# Hydrogenase-2, small subunit (hybA), Mycolicibacterium smegmatis

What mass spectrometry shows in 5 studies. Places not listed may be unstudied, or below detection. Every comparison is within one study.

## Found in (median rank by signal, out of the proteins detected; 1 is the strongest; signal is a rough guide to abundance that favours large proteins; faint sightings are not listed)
* cultured cells: no. 310 of 2800 (3 studies, 270 to 1700)

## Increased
* heat shock 45 °C for 3 h vs 37 °C, wild type — Mycolicibacterium smegmatis MC2 155 cultures grown in 7H9 medium — 6.8-fold (n=3)
* riboflavin supplementation vs none — Mycolicibacterium smegmatis wild-type cells grown to mid-log phase in 7H9 medium — 1.7-fold (n=3)

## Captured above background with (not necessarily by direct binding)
* HA-Mce4A pull-down vs HA control — anti-HA immunoprecipitates from Mycolicibacterium smegmatis mc2155 cultures — 2.1-fold (n=2)